Homo sapiens E3 ubiquitin-protein ligase RNF187 (RNF187)

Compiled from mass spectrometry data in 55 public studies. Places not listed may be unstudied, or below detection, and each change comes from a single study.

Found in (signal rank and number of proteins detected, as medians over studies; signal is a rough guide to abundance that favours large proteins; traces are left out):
* testis | #870 of 2000 (1 study)
* germinal vesicle oocytes | #1700 of 6000 (1 study)
* 2-cell embryo | #2000 of 6100 (1 study)
* HFFF-TERT fibroblasts (Homo sapiens with human cytomegalovirus) | #2500 of 5800 (1 study)
* MD55A3 cells | #3400 of 7700 (1 study)
* HEK293T cells | #3300 of 7100 (7 studies, 1900 to 6100)
* blastocyst | #3400 of 5800 (1 study)
* prostate cancer cells | #3600 of 5800 (2 studies, 780 to 6400)
* HT-1080 cells | #3400 of 5000 (1 study)
* K562 cells | #4500 of 8100 (3 studies, 2800 to 4500)
* HEK293 Flp-In cells | #4600 of 8400 (1 study)
* Flp-In T-REx 293 cells | #4600 of 8300 (1 study)
* A549 cells | #4900 of 8600 (2 studies, 3500 to 6200)
* HCT116 cells | #5100 of 8700 (3 studies, 4800 to 5400)
* hESC-derived organoids | #4700 of 7200 (1 study)
* MDA-MB-468 cells | #5800 of 11000 (1 study)
* OECM-1 cells | #4600 of 6700 (1 study)
* cancer cell lines | #5000 of 7300 (1 study)
* Huh7 cells | #6200 of 11000 (1 study)
* trophectoderm-like cells | #5600 of 8600 (1 study)
* HEK293 cells | #5900 of 9800 (2 studies, 4800 to 7100)
* cholangiocytes | #5200 of 7500 (1 study)
* LS180 cells | #6400 of 11000 (1 study)
* SK-MEL-28 cells | #6500 of 11000 (1 study)
* 1321N1 cells | #6500 of 11000 (1 study)
* NALM-6 cells | #5600 of 8100 (1 study)
* T-REx-293 cells | #6100 of 8900 (1 study)

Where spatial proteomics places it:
* cytosol, including cytoskeleton | HCC827 cells, NCI-H322 cells
* cytosol | HEK293 cells

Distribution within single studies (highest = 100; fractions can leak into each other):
* haematopoietic and lymphoid cancer cell lines 100, urinary tract cancer cells 76, prostate cancer cell lines 75, kidney cancer cell lines 65, down to thyroid cancer cells 45
* HCC1937 cells 100, HCC70 cells 95, HCC1954 cells 83, BT-549 cells 80, down to MCF7 cells 48
* MDA-MB-468 cells 100, HCC1937 cells 74, SUM185PE cells 71, BT-549 cells 61, down to MDA-MB-231 cells 46

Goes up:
* FBL knockdown vs scrambled control, 96 h [cultured human cells]: 2-fold (n=3)
* auxin-induced UPF1 depletion (15 h) vs DMSO [human HCT116 cells with auxin-inducible degron-tagged UPF1]: 1.5-fold (n=5)
* auxin-induced UPF1 depletion (18 h) vs DMSO [human HCT116 cells with auxin-inducible degron-tagged UPF1]: 1.6-fold (n=5)
* auxin-induced UPF1 depletion (24 h) vs DMSO [human HCT116 cells with auxin-inducible degron-tagged UPF1]: 1.8-fold (n=4)
* MG132 vs untreated, in wild type [cytosolic fraction of human HEK293 cells]: 9.7-fold (n=3)
* MG132 vs untreated, in Tim8b knockout [cytosolic fraction of human HEK293 cells]: 8.5-fold (n=3)
* MG132 vs untreated, in wild type [human HEK293 cells]: 2.8-fold (n=3)
* MLN4924 (2 µM, 6 h) vs DMSO [human HEK293T cells]: 3.9-fold (n=3)
* MLN4924 (2 µM, 24 h) vs DMSO [human HEK293T cells]: 4.8-fold (n=3)
* MG132 (20 µM, 4 h) vs untreated [human HEK293 Flp-In T-REx cells expressing PSMA4-miniTurbo]: 2.3-fold (n=4)
* MG132 vs DMSO in complete medium [human HEK293T cells]: 8.7-fold (n=4)
* MLN4924 vs DMSO in complete medium [human HEK293T cells]: 4.7-fold (n=4)
* MG132 vs DMSO in cysteine-free medium [human HEK293T cells]: 8.1-fold (n=4)
* MLN4924 vs DMSO in cysteine-free medium [human HEK293T cells]: 4.4-fold (n=4)
* MG132 (from 2 h after infection) vs no MG132, in vaccinia virus infection at 12 h [human HFFF-TERT fibroblasts]: 4.2-fold (n=3)
* 8 uM Bortezomib (4 h) vs untreated, proliferative cells [human IMR90 lung fibroblasts]: 4-fold (n=4)
* 8 uM Bortezomib (4 h) vs untreated, senescent cells [human IMR90 lung fibroblasts]: 4.7-fold (n=4)
* day 1 vs day 0 of neuronal differentiation [H9 human embryonic stem cells differentiating into induced neurons by NGN2 induction]: 2.2-fold (n=2)
* large cell neuroendocrine carcinoma vs adenocarcinoma [early-stage non-small cell lung cancer tumours]: 1.4-fold (n=10)
* 100 nM carfilzomib (4 h) vs DMSO [human OPM2 multiple myeloma cells]: 2.1-fold (n=3)
* 3 nM carfilzomib (16 h) vs DMSO [human OPM2 multiple myeloma cells]: 1.7-fold (n=3)
* 10 µM TCBPA vs DMSO (4 days) [in vitro differentiated human SGBS adipocytes]: 1.7-fold (n=4)
* 10 µM TCBPS vs DMSO (4 days) [in vitro differentiated human SGBS adipocytes]: 1.5-fold (n=4)
* 10 µM TCBPA vs DMSO (8 days) [in vitro differentiated human SGBS adipocytes]: 1.5-fold (n=4)
* Sertoli cell only syndrome vs obstructive azoospermia with normal spermatogenesis [formalin-fixed paraffin-embedded testis biopsies from men with azoospermia]: 3.3-fold (n=9)

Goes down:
* riboflavin-deficient vs 1 µM riboflavin medium, 144 h [human A375 melanoma cells]: quantified only in riboflavin 144 h (n=5)
* WEHI-092 (10 µM, 6 h) vs DMSO [human DLD-1 colorectal cancer cells]: 5-fold (n=5)
* WEHI-092 (6 h) vs DMSO [human DLD-1 colorectal adenocarcinoma cells]: 5-fold (n=5)
* 10-fold excess cysteine vs complete medium (24 h) [human HEK293T cells]: 1.6-fold (n=4)
* day 17 of differentiation vs day 0 [human induced pluripotent stem cells differentiated into keratinocytes in culture]: quantified only in Day 0 (n=5)
* compound T (48 h) vs DMSO [human LNCaP cells]: quantified only in LNCaP DMSO (n=3)
* IFN-γ (24 h) vs no IFN-γ, both with negative control siRNA [human NCI-H1944 lung adenocarcinoma cells]: 1.4-fold (n=3)
* IFN-γ (24 h) vs no IFN-γ, both with PTP4A1 siRNA [human NCI-H1944 lung adenocarcinoma cells]: 1.5-fold (n=3)
* DOT1L inhibitor plus EZH2 inhibitor vs DMSO [human OCI-Ly18 diffuse large B cell lymphoma cells]: 1.5-fold (n=4)
* 5 uM brequinar (24 h) vs DMSO [human PaTu-8988T pancreatic cancer cells]: 1.9-fold (n=3)
* DOT1L inhibitor plus EZH2 inhibitor vs DMSO [human SU-DHL-6 diffuse large B cell lymphoma cells]: 1.5-fold (n=4)

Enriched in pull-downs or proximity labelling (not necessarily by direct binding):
* 3xFLAG-AMBRA1 pull-down vs 3xFLAG alone, both with pevonedistat [anti-FLAG pull-downs from human BT-12 atypical teratoid rhabdoid tumor cells]: quantified only in BT12 AMBRA1 inhibitor (n=5)
* 3xFLAG-AMBRA1 pull-down vs 3xFLAG alone, both with pevonedistat [anti-FLAG pull-downs from human BT-16 atypical teratoid rhabdoid tumor cells]: quantified only in BT16 AMBRA1 inhibitor (n=5)
* 3xFLAG-AMBRA1 pull-down vs 3xFLAG alone, both with pevonedistat [anti-FLAG pull-downs from human CHLA-266 atypical teratoid rhabdoid tumor cells]: quantified only in CHLA266 AMBRA1 inhibitor (n=5)
* H1.2 pull-down vs beads only [Strep-tag pull-downs from human HEK293T cell lysate with recombinant H1.2 bait vs Strep-tag pull-downs from human HEK293T cell lysate with no bait protein]: quantified only in H1.2 wild-type (n=3)
* FLAG-STREP-Elongin-C/MYC-Elongin-B pull-down vs FLAG-STREP empty vector pull-down [anti-FLAG/STREP affinity purifications from human HEK293T cells]: quantified only in Elongin-C bait (n=3)